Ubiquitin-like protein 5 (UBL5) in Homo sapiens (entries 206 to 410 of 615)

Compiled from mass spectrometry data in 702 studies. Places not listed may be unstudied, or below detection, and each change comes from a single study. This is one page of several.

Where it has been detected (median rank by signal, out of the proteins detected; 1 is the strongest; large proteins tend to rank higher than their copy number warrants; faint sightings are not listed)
  HEK293T cells; #2300 of 5800 (27 studies, middle half 1600 to 2800)
  OCI-AML2 cells; #2400 of 6100 (1 study)
  OVCAR-3 cells; #2900 of 8700 (2 studies, 2600 to 3200)
  cardiac organoids; #2200 of 5200 (2 studies, 2200 to 2300)
  prostate cancer organoids; #2600 of 7100 (1 study)
  SD-1 cells; #2400 of 5700 (1 study)
  A375 cells; #2600 of 6800 (7 studies, 1900 to 4500)
  LGG275 astrocytoma cells; #2300 of 5300 (1 study)
  brain microvascular endothelial cells; #2100 of 4500 (4 studies, 1700 to 3400)
  Flp-In 293 cells; #2700 of 7700 (1 study)
  U1 cells (Homo sapiens with Human immunodeficiency virus 1); #2500 of 6400 (1 study)
  pericytes (Homo sapiens with Severe acute respiratory syndrome coronavirus 2); #2500 of 6500 (1 study)
  induced neurons; #2600 of 6800 (4 studies, 1300 to 2900)
  293T cells; #2300 of 5400 (2 studies, 2000 to 2600)
  gastric cancer cell lines; #2700 of 7500 (1 study)
  K029A cells; #2500 of 6300 (1 study)
  SET-2 cells; #2400 of 5900 (1 study)
  SUM159PT cells; #2500 of 6400 (2 studies, 780 to 4300)
  A549-hACE2 cells; #2600 of 6700 (1 study)
  intestinal organoid monolayers (Homo sapiens with microbial community); #2500 of 6300 (1 study)
  A549 cells (Homo sapiens with Influenza A virus); #3000 of 8600 (3 studies, 2400 to 5800)
  Burkitt lymphoma tumor; #2200 of 4900 (1 study)
  nasal mucosa; #2000 of 4000 (1 study)
  HT-1080 cells; #2600 of 6600 (4 studies, 840 to 4400)
  WM239A cells; #2700 of 7200 (1 study)
  SNU-C5 cells; #2900 of 8000 (1 study)
  MDA-MB-468 cells; #2200 of 4800 (4 studies, 710 to 3300)
  ALL-SIL cells; #1900 of 3300 (1 study)
  anterior lens capsule; #2400 of 5500 (1 study)
  urothelial cells; #2800 of 7500 (1 study)
  pheochromocytoma cells; #2000 of 3600 (1 study)
  HepG2 cells; #2900 of 7700 (13 studies, middle half 2100 to 3300)
  renal proximal tubular epithelial cells (Homo sapiens with BK polyomavirus); #2800 of 7500 (1 study)
  sensorimotor cortex; #1900 of 3200 (1 study)
  urothelial cells (Homo sapiens with BK polyomavirus); #2800 of 7500 (1 study)
  iPSC-derived macrophages; #2400 of 5300 (3 studies, 1400 to 4900)
  primary hepatocytes; #2400 of 5400 (2 studies, 2100 to 2700)
  NLF cells; #2000 of 3600 (1 study)
  iPSC-derived myoblasts; #2500 of 5700 (1 study)
  KBM-7 cells; #2900 of 7500 (1 study)
  CCRF-CEM cells; #2000 of 3600 (1 study)
  middle temporal gyrus; #1900 of 3200 (1 study)
  OE33 cells; #2500 of 5500 (1 study)
  MelJuSo cells; #2700 of 6700 (1 study)
  iPSC-derived neural cells; #3000 of 8300 (1 study)
  HCT116 cells; #2600 of 6000 (19 studies, middle half 1800 to 3000)
  pancreas; #2500 of 5400 (2 studies, 2300 to 2700)
  femoral artery; #2000 of 3600 (1 study)
  UM-UC-3 cells; #2400 of 5200 (1 study)
  left atrium; #2500 of 5300 (1 study)
  VCaP cells; #2700 of 6300 (2 studies, 1500 to 3800)
  SKOV3-IP1 cells; #2700 of 6300 (1 study)
  HMy2.C1R cells; #3000 of 7700 (1 study)
  SNU-C5 cells (Homo sapiens with Escherichia coli); #3300 of 9100 (1 study)
  renal proximal tubular epithelial cells; #3000 of 7500 (1 study)
  Caco-2 cells; #2600 of 6000 (4 studies, 1800 to 4400)
  skin-derived mast cells; #2200 of 4100 (1 study)
  activated CD4+ T cells; #2000 of 3400 (1 study)
  embryonic stem cells; #3300 of 9000 (3 studies, 1600 to 4300)
  OV231 cells; #2900 of 7200 (1 study)
  myoblasts; #2000 of 3400 (1 study)
  articular chondrocytes; #2900 of 7200 (1 study)
  monocyte-derived mature dendritic cells; #2200 of 3900 (1 study)
  liver sinusoidal endothelial cells; #2900 of 6800 (1 study)
  MOLT-4 cells; #2600 of 5600 (2 studies, 1900 to 3300)
  OV81.2 cells; #2900 of 7200 (1 study)
  P12-ICHIKAWA cells; #2000 of 3300 (1 study)
  foreskin fibroblasts; #3000 of 7200 (1 study)
  monocyte-derived macrophages; #2700 of 5800 (4 studies, 2000 to 4100)
  U-87 MG cells; #3100 of 7900 (2 studies, 2700 to 3500)
  HSB-2 cells; #2000 of 3300 (1 study)
  A549-hACE2 cells (Homo sapiens with Severe acute respiratory syndrome coronavirus 2); #2900 of 6700 (1 study)
  451Lu cells; #2200 of 4000 (1 study)
  22Rv1 cells; #2700 of 5800 (4 studies, 1800 to 4400)
  lung; #3000 of 7300 (4 studies, 1800 to 5500)
  RPE1 cells; #2200 of 3800 (2 studies, 1800 to 2600)
  BT-474 cells; #2800 of 6100 (3 studies, 1200 to 3300)
  A549 cells; #3000 of 7400 (16 studies, middle half 2400 to 3700)
  astrocytes (Homo sapiens with Severe acute respiratory syndrome coronavirus 2); #2600 of 5600 (1 study)
  granulosa cells; #2700 of 5700 (1 study)
  astrocytes (Homo sapiens with Human immunodeficiency virus 1 with Severe acute respiratory syndrome coronavirus 2); #2600 of 5600 (1 study)
  T47D cells; #2800 of 6400 (2 studies, 2000 to 3700)
  kidney; #1900 of 3000 (1 study)
  kidney organoids; #2300 of 4200 (1 study)
  Huh7 cells (Homo sapiens with Severe acute respiratory syndrome coronavirus 2); #2700 of 5900 (2 studies, 2000 to 3400)
  Calu-3 cells; #3100 of 7400 (1 study)
  aortic valve; #2200 of 3800 (1 study)
  peripheral blood AML blasts; #2700 of 5500 (1 study)
  dermal fibroblasts; #2800 of 5800 (6 studies, 2100 to 3000)
  peripheral blood mononuclear cells; #2900 of 6500 (2 studies, 1600 to 4300)
  hESC-derived organoids; #3100 of 7200 (1 study)
  blood neutrophils; #2300 of 4100 (5 studies, 1600 to 2600)
  H441 cells; #3200 of 7700 (2 studies, 2900 to 3500)
  jejunal mucosa; #2900 of 6400 (1 study)
  right atrium; #2700 of 5200 (2 studies)
  jejunal enterocytes; #2900 of 6200 (1 study)
  peripheral blood leukemia cells; #2800 of 5600 (3 studies, 2800 to 3400)
  GAMG cells; #3100 of 7000 (2 studies, 2000 to 4200)
  Capan-2 cells; #2600 of 4900 (1 study)
  LOUCY cells; #2200 of 3600 (1 study)
  CHME3 cells; #2300 of 3800 (1 study)
  SaOS-2 cells; #3100 of 7000 (1 study)
  iPSC-derived cardiac cells; #3100 of 6800 (1 study)
  mammary epithelial and breast cancer cell lines; #2400 of 4300 (1 study)
  iPSC-derived neurons; #3000 of 6600 (5 studies, 2500 to 4000)
  white matter; #3100 of 6900 (1 study)
  olfactory neuroepithelial cells; #2000 of 2900 (1 study)
  high-grade glioma; #2500 of 4600 (1 study)
  pancreatic duct-like organoids; #2700 of 5200 (2 studies, 2700 to 2800)
  iPSC-derived cardiomyocytes; #3000 of 6300 (4 studies, 1400 to 4100)
  HFFF2 cells (Homo sapiens with Human betaherpesvirus 5); #3100 of 6800 (1 study)
  JeKo-1 cells; #2800 of 5500 (1 study)
  DAOY cells; #2900 of 5900 (2 studies, 2500 to 3400)
  liver; #2800 of 5100 (7 studies, 1700 to 4600)
  neural stem cells; #3500 of 8400 (2 studies, 1400 to 5700)
  monocyte-derived mature dendritic cells (Homo sapiens with Human alphaherpesvirus 2); #2400 of 3900 (1 study)
  H226 cells; #2200 of 3100 (1 study)
  SCC61 cells; #2200 of 3300 (1 study)
  T-ALL cells; #3300 of 7500 (1 study)
  HEL92.1.7 cells; #3000 of 5800 (1 study)
  umbilical vein endothelial cells; #3000 of 5900 (2 studies, 2500 to 3500)
  BeWo b30 cells; #2300 of 3300 (1 study)
  NCI-H660 cells; #3800 of 9500 (1 study)
  VL-17A cells; #3100 of 6100 (1 study)
  coronary artery smooth muscle cells; #2400 of 3600 (2 studies, 2100 to 2600)
  T24 cells; #3000 of 5700 (3 studies, 1500 to 3100)
  synovial fibroblasts; #3000 of 6000 (1 study)
  lung tumor; #3200 of 6800 (2 studies, 3100 to 3400)
  BT-549 cells; #3000 of 5900 (4 studies, 1100 to 3200)
  iPSC-derived astrocytes; #3300 of 6900 (3 studies, 2900 to 3500)
  teratoma; #2300 of 3400 (1 study)
  SW1990 cells; #3300 of 7000 (1 study)
  RPTEC/TERT1 cells; #2500 of 4000 (1 study)
  PEO1 cells; #3100 of 6300 (1 study)
  nasal epithelium ALI culture; #2600 of 4300 (1 study)
  MOLT-16 cells; #2300 of 3400 (1 study)
  thoracic aorta; #3300 of 6800 (1 study)
  CD4+CCR6+ T cells; #2800 of 5000 (1 study)
  metastatic pancreatic ductal adenocarcinoma tumor; #3300 of 7000 (1 study)
  pericytes; #3200 of 6500 (1 study)
  breast; #3400 of 7300 (1 study)
  SW48 cells; #2300 of 3400 (1 study)
  Caco-2 cells (Homo sapiens with Severe acute respiratory syndrome coronavirus 2); #2900 of 5100 (4 studies, 2300 to 3500)
  HFFF-TERT fibroblasts (Homo sapiens with Human betaherpesvirus 5); #3600 of 7800 (1 study)
  LS180 cells; #4200 of 11000 (1 study)
  hepatocyte spheroids; #2400 of 3700 (1 study)
  HFFF2 cells; #3300 of 6700 (1 study)
  OECM-1 cells; #3300 of 6700 (1 study)
  pancreatic islets; #2800 of 4700 (1 study)
  BT40 cells; #2800 of 4600 (1 study)
  nasal epithelium ALI culture (Homo sapiens with Severe acute respiratory syndrome coronavirus 2); #2700 of 4300 (1 study)
  MCF7 and T47D cells; #3500 of 7400 (1 study)
  Ishikawa cells; #3400 of 6800 (1 study)
  N/TERT-1 keratinocytes; #3400 of 6900 (1 study)
  hepatocytes; #2800 of 4500 (3 studies, 1500 to 3500)
  hepatic stellate cells; #3300 of 6400 (1 study)
  lung microvascular endothelial cells; #2800 of 4600 (1 study)
  memory T cells; #3100 of 5500 (1 study)
  COR-L24 cells; #3900 of 8500 (1 study)
  tumor pericytes; #3100 of 5600 (1 study)
  LM3 cells; #3100 of 5300 (1 study)
  KM12SM cells; #3400 of 6700 (1 study)
  HSMM-C3 cells; #2700 of 4100 (1 study)
  HEK293A cells; #2800 of 4400 (1 study)
  CD34+ bone marrow cells; #2700 of 4100 (1 study)
  bone marrow mesenchymal stromal cells; #3000 of 4800 (2 studies, 2700 to 3300)
  1BR3-hTERT cells; #3700 of 7400 (1 study)
  KGN cells; #2900 of 4600 (2 studies, 2700 to 3200)
  kidney cortex; #3400 of 6200 (1 study)
  fibroblasts (Homo sapiens with Human betaherpesvirus 5); #3600 of 6900 (1 study)
  placenta barrier model; #3700 of 7000 (1 study)
  retinal pigment epithelium; #3700 of 7100 (1 study)
  N/TERT keratinocytes; #3000 of 4700 (1 study)
  urinary bladder; #3000 of 4600 (1 study)
  kidney tubular epithelial cells; #4300 of 9200 (1 study)
  pancreatic stroma; #3300 of 5300 (1 study)
  A1847 cells; #3000 of 4400 (1 study)
  SK-N-BE(2) cells (Homo sapiens with Human alphaherpesvirus 3); #3300 of 5600 (1 study)
  KM12 cells; #3700 of 6700 (1 study)
  U251 cells; #3700 of 6600 (2 studies, 2700 to 4600)
  AML blasts; #3200 of 5000 (1 study)
  A-498 cells; #3900 of 7400 (1 study)
  naive T cells; #3300 of 5400 (1 study)
  NT2-D1 cells; #3200 of 5000 (1 study)
  TT cells; #4100 of 8100 (1 study)
  osteoblasts; #3800 of 7100 (1 study)
  OCI-Ly1 cells; #4000 of 7900 (1 study)
  A549 cells (Homo sapiens with Severe acute respiratory syndrome coronavirus 2); #3100 of 4500 (3 studies, 2000 to 4600)
  OVCAR-8 cells; #3600 of 6300 (2 studies, 3400 to 3900)
  LS1034 cells; #4100 of 7900 (1 study)
  AsPC-1 cells; #3800 of 6700 (1 study)
  enteroids; #3700 of 6300 (1 study)
  bronchial epithelial cells (Homo sapiens with Severe acute respiratory syndrome-related coronavirus); #3400 of 5400 (1 study)
  jejunal enteroids; #3800 of 6700 (1 study)
  PSN1 cells; #4400 of 8900 (1 study)
  Calu-3 cells (Homo sapiens with Severe acute respiratory syndrome coronavirus 2); #4100 of 7500 (2 studies, 3700 to 4500)
  sperm; #3400 of 5000 (1 study)
  RC-K8 cells; #4300 of 7800 (1 study)
  THP-1 cells (Homo sapiens with Semliki Forest virus); #3400 of 4900 (1 study)
  osteosarcoma cells; #4100 of 7100 (1 study)
  A673 cells; #3700 of 5900 (2 studies, 3600 to 3800)
  ovarian clear cell carcinoma cells; #3800 of 6100 (1 study)
  stem cell-derived cerebral organoids; #3600 of 5600 (1 study)
  bronchial epithelial cells (Homo sapiens with Severe acute respiratory syndrome coronavirus 2); #3600 of 5400 (1 study)
  myocardium; #3800 of 6000 (1 study)